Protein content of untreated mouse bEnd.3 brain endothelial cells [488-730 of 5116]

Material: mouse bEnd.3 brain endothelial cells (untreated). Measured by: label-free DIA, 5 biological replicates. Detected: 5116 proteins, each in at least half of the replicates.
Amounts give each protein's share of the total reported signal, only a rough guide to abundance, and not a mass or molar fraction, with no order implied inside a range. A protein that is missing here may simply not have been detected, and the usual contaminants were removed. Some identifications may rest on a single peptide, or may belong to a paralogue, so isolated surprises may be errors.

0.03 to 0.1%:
Alanine--tRNA ligase, cytoplasmic (Aars1); Cytosolic acyl coenzyme A thioester hydrolase (Acot7); Actin-related protein 2 (Actr2); Proteasomal ubiquitin receptor ADRM1 (Adrm1); Adenylosuccinate synthetase isozyme 2 (Adss2); Activator of 90 kDa heat shock protein ATPase homolog 1 (Ahsa1); AP-2 complex subunit beta (Ap2b1); Coatomer subunit delta (Arcn1); ADP-ribosylation factor 5 (Arf5); PRA1 family protein 3 (Arl6ip5); Actin-related protein 2/3 complex subunit 1B (Arpc1b); Actin-related protein 2/3 complex subunit 2 (Arpc2); Actin-related protein 2/3 complex subunit 3 (Arpc3); Actin-related protein 2/3 complex subunit 5-like protein (Arpc5l); V-type proton ATPase subunit B, brain isoform (Atp6v1b2); Bleomycin hydrolase (Blmh); Bone marrow stromal antigen 2 (Bst2); F-actin-capping protein subunit alpha-1 (Capza1); F-actin-capping protein subunit alpha-2 (Capza2); Cysteine--tRNA ligase, cytoplasmic (Cars1); OX-2 membrane glycoprotein (Cd200); Complement component C1q receptor (Cd93); Clathrin light chain A (Clta); Coatomer subunit beta (Copb1); Cytochrome c oxidase subunit 5B, mitochondrial (Cox5b); Catenin beta-1 (Ctnnb1); Catenin delta-1 (Ctnnd1); CTP synthase 1 (Ctps1); Cytochrome b5 (Cyb5a).
Acyl-CoA-binding protein (Dbi); Dihydrolipoyllysine-residue succinyltransferase component of 2-oxoglutarate dehydrogenase complex, mitochondrial (Dlst); Dynamin-1-like protein (Dnm1l); Dihydropyrimidinase-related protein 2 (Dpysl2); Dihydropyrimidinase-related protein 3 (Dpysl3); Dysferlin (Dysf); EH domain-containing protein 1 (Ehd1); EH domain-containing protein 3 (Ehd3); Eukaryotic translation initiation factor 2 subunit 2 (Eif2s2); Eukaryotic translation initiation factor 2 subunit 3, Y-linked (Eif2s3y); Eukaryotic translation initiation factor 3 subunit C (Eif3c); Eukaryotic translation initiation factor 4B (Eif4b); Eukaryotic translation initiation factor 4 gamma 1 (Eif4g1); ER membrane protein complex subunit 10 (Emc10); EGF domain-specific O-linked N-acetylglucosamine transferase (Eogt); Bifunctional glutamate/proline--tRNA ligase (Eprs1); Enhancer of rudimentary homolog (Erh); Endoplasmic reticulum resident protein 44 (Erp44); Eukaryotic peptide chain release factor subunit 1 (Etf1); Fatty acid-binding protein 5 (Fabp5); Phenylalanine--tRNA ligase beta subunit (Farsb); Fatty acid synthase (Fasn); Far upstream element-binding protein 1 (Fubp1); Lactoylglutathione lyase (Glo1); Guanine nucleotide-binding protein G(q) subunit alpha (Gnaq); Aspartate aminotransferase, cytoplasmic (Got1); Gelsolin (Gsn); Glutathione S-transferase Mu 2 (Gstm2); Histone H1.0 (H1-0).
Histone H2A type 2-B (H2ac21); Histone H2B type 1-F/J/L (H2bc7/H2bc14/H2bc3/…); Histone H4 (H4c1); Hydroxyacyl-coenzyme A dehydrogenase, mitochondrial (Hadh); Hepatoma-derived growth factor (Hdgf); High mobility group protein HMG-I/HMG-Y (Hmga1); Heterogeneous nuclear ribonucleoprotein A0 (Hnrnpa0); 3-hydroxyacyl-CoA dehydrogenase type-2 (Hsd17b10); Insulin-degrading enzyme (Ide); Interleukin enhancer-binding factor 2 (Ilf2); MICOS complex subunit Mic60 (Immt); Importin-4 (Ipo4); Importin-5 (Ipo5); Importin-7 (Ipo7); Integrin alpha-3 (Itga3); Kinesin light chain 2 (Klc2); Galectin-1 (Lgals1); Vesicular integral-membrane protein VIP36 (Lman2); Lipoma-preferred partner homolog (Lpp); Matrin-3 (Matr3); DNA replication licensing factor MCM5 (Mcm5); C-1-tetrahydrofolate synthase, cytoplasmic (Mthfd1); Monofunctional C1-tetrahydrofolate synthase, mitochondrial (Mthfd1l); Myotubularin-related protein 12 (Mtmr12); Myotrophin (Mtpn); Myb-binding protein 1A (Mybbp1a); Nucleosome assembly protein 1-like 4 (Nap1l4); Asparagine--tRNA ligase, cytoplasmic (Nars1); NAD(P)H-hydrate epimerase (Naxe).
NADH dehydrogenase [ubiquinone] 1 beta subcomplex subunit 5, mitochondrial (Ndufb5); Nestin (Nes); Ubiquitin thioesterase OTUB1 (Otub1); Prolyl 3-hydroxylase 1 (P3h1); Prolyl 4-hydroxylase subunit alpha-1 (P4ha1); Parkinson disease protein 7 homolog (Park7); Phosphoenolpyruvate carboxykinase [GTP], mitochondrial (Pck2); Proliferating cell nuclear antigen (Pcna); Programmed cell death 6-interacting protein (Pdcd6ip); Pyruvate dehydrogenase E1 component subunit alpha, somatic form, mitochondrial (Pdha1); Astrocytic phosphoprotein PEA-15 (Pea15); Membrane-associated progesterone receptor component 1 (Pgrmc1); Protein phosphatase 1F (Ppm1f); Proteasome subunit alpha type-2 (Psma2); Proteasome subunit beta type-3 (Psmb3); Proteasome subunit beta type-7 (Psmb7); 26S proteasome regulatory subunit 6B (Psmc4); 26S proteasome non-ATPase regulatory subunit 1 (Psmd1); 26S proteasome non-ATPase regulatory subunit 14 (Psmd14); 26S proteasome non-ATPase regulatory subunit 2 (Psmd2); 26S proteasome non-ATPase regulatory subunit 5 (Psmd5); 26S proteasome non-ATPase regulatory subunit 6 (Psmd6); Parathymosin (Ptms); Pyrroline-5-carboxylate reductase 1, mitochondrial (Pycr1); Glutamine--tRNA ligase (Qars1); Dihydropteridine reductase (Qdpr); Ras-related protein Rab-6A (Rab6a); Histone-binding protein RBBP4 (Rbbp4); RNA-binding protein 39 (Rbm39).
Aminopeptidase B (Rnpep); Rho-associated protein kinase 2 (Rock2); Large ribosomal subunit protein uL16 (Rpl10); Large ribosomal subunit protein uL29 (Rpl35); Large ribosomal subunit protein uL6 (Rpl9); RuvB-like 1 (Ruvbl1); RuvB-like 2 (Ruvbl2); Protein S100-A4 (S100a4); Small COPII coat GTPase SAR1B (Sar1b); Septin-11 (Septin11); Splicing factor, proline- and glutamine-rich (Sfpq); S-phase kinase-associated protein 1 (Skp1); Electrogenic aspartate/glutamate antiporter SLC25A12, mitochondrial (Slc25a12); Small nuclear ribonucleoprotein Sm D2 (Snrpd2); Superoxide dismutase [Mn], mitochondrial (Sod2); Vinexin (Sorbs3); SPARC (Sparc); Serine/arginine-rich splicing factor 3 (Srsf3); Serine/arginine-rich splicing factor 4 (Srsf4); Translocon-associated protein subunit alpha (Ssr1); Stabilin-1 (Stab1); Signal transducer and activator of transcription 1 (Stat1); Stomatin-like protein 2, mitochondrial (Stoml2); Activated RNA polymerase II transcriptional coactivator p15 (Sub1); Surfeit locus protein 4 (Surf4); Threonine--tRNA ligase 1, cytoplasmic (Tars1); Mitochondrial import inner membrane translocase subunit Tim13 (Timm13); Tight junction protein 1 (Tjp1); Transmembrane emp24 domain-containing protein 9 (Tmed9).
Transmembrane protein 33 (Tmem33); DNA topoisomerase 2-alpha (Top2a); Tropomyosin alpha-1 chain (Tpm1); Thioredoxin-like protein 1 (Txnl1); Splicing factor U2AF 35 kDa subunit (U2af1); Splicing factor U2AF 65 kDa subunit (U2af2); SUMO-activating enzyme subunit 2 (Uba2); Ubiquitin-conjugating enzyme E2 D3 (Ube2d3); SUMO-conjugating enzyme UBC9 (Ube2i); NEDD8-conjugating enzyme Ubc12 (Ube2m); Cytochrome b-c1 complex subunit 1, mitochondrial (Uqcrc1); Vacuolar protein sorting-associated protein VTA1 homolog (Vta1); von Willebrand factor A domain-containing protein 5A (Vwa5a); 14-3-3 protein beta/alpha (Ywhab).

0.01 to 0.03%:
Annexin A4 (Anxa4); AP-2 complex subunit mu (Ap2m1); DNA repair nuclease/redox regulator APEX1 (Apex1); Actin-related protein 2/3 complex subunit 5 (Arpc5); Sodium/potassium-transporting ATPase subunit beta-3 (Atp1b3); ATP synthase F(0) complex subunit e, mitochondrial (Atp5me); V-type proton ATPase subunit E 1 (Atp6v1e1); Calcitonin gene-related peptide type 1 receptor (Calcrl); Cytidine deaminase (Cda); Hsp90 co-chaperone Cdc37 (Cdc37); Cadherin-5 (Cdh5); Coiled-coil-helix-coiled-coil-helix domain-containing protein 2 (Chchd2); Creatine kinase B-type (Ckb); Chloride intracellular channel protein 4 (Clic4); Clathrin light chain B (Cltb); Collagen alpha-2(IV) chain (Col4a2); Procollagen galactosyltransferase 1 (Colgalt1); Coatomer subunit gamma-1 (Copg1); COP9 signalosome complex subunit 4 (Cops4); Cysteine-rich protein 2 (Crip2); Cytoplasmic FMR1-interacting protein 1 (Cyfip1); CYFIP-related Rac1 interactor B (Cyrib); Dolichyl-diphosphooligosaccharide--protein glycosyltransferase subunit DAD1 (Dad1).
DAZ-associated protein 1 (Dazap1); Putative hydrolase DDAH2 (Ddah2); D-dopachrome decarboxylase (Ddt); Dihydrolipoyllysine-residue acetyltransferase component of pyruvate dehydrogenase complex, mitochondrial (Dlat); Dipeptidyl peptidase 3 (Dpp3); Eukaryotic translation initiation factor 2 subunit 3, X-linked (Eif2s3x); Eukaryotic translation initiation factor 3 subunit G (Eif3g); Eukaryotic translation initiation factor 3 subunit L (Eif3l); Persulfide dioxygenase ETHE1, mitochondrial (Ethe1); RNA-binding protein EWS (Ewsr1); ATPase GET3 (Get3); GMP synthase [glutamine-hydrolyzing] (Gmps); Guanine nucleotide-binding protein G(I)/G(S)/G(T) subunit beta-1 (Gnb1); GrpE protein homolog 1, mitochondrial (Grpel1); Glutathione reductase, mitochondrial (Gsr); Heme-binding protein 1 (Hebp1); Heterogeneous nuclear ribonucleoprotein L (Hnrnpl); Heat shock protein 105 kDa (Hsph1); Interleukin enhancer-binding factor 3 (Ilf3); Inositol monophosphatase 1 (Impa1); Inosine-5'-monophosphate dehydrogenase 2 (Impdh2); Inverted formin-2 (Inf2); Ubiquitin-like protein ISG15 (Isg15).
Integrin alpha-6 (Itga6); Importin subunit alpha-1 (Kpna2); Lysosome-associated membrane glycoprotein 1 (Lamp1); Lysosome-associated membrane glycoprotein 2 (Lamp2); Leucine-rich PPR motif-containing protein, mitochondrial (Lrpprc); Lymphocyte antigen 6C1 (Ly6c1); Acyl-protein thioesterase 1 (Lypla1); Mesencephalic astrocyte-derived neurotrophic factor (Manf); NADP-dependent malic enzyme (Me1); Mixed lineage kinase domain-like protein (Mlkl); Alpha-soluble NSF attachment protein (Napa); Cytochrome c oxidase subunit NDUFA4 (Ndufa4); Ubiquitin-like protein NEDD8 (Nedd8); Nuclear transport factor 2 (Nutf2); Obg-like ATPase 1 (Ola1); Succinyl-CoA:3-ketoacid coenzyme A transferase 1, mitochondrial (Oxct1); Plasmalemma vesicle-associated protein (Plvap); Peptidyl-prolyl cis-trans isomerase D (Ppid); Peroxiredoxin-4 (Prdx4); cAMP-dependent protein kinase type II-beta regulatory subunit (Prkar2b); Pre-mRNA-processing factor 19 (Prpf19); 26S proteasome non-ATPase regulatory subunit 12 (Psmd12); 26S proteasome non-ATPase regulatory subunit 3 (Psmd3).
Ras-related protein Rab-14 (Rab14); UV excision repair protein RAD23 homolog B (Rad23b); RNA-binding protein 3 (Rbm3); Protein S100-A13 (S100a13); Serine--tRNA ligase, cytoplasmic (Sars1); Small glutamine-rich tetratricopeptide repeat-containing protein alpha (Sgta); Electrogenic aspartate/glutamate antiporter SLC25A13, mitochondrial (Slc25a13); Sorting nexin-9 (Snx9); Sorcin (Sri); Succinate--CoA ligase [ADP/GDP-forming] subunit alpha, mitochondrial (Suclg1); Protein-glutamine gamma-glutamyltransferase 2 (Tgm2); Transmembrane emp24 domain-containing protein 10 (Tmed10); Twinfilin-1 (Twf1); Ubiquitin-fold modifier 1 (Ufm1); Vasodilator-stimulated phosphoprotein (Vasp).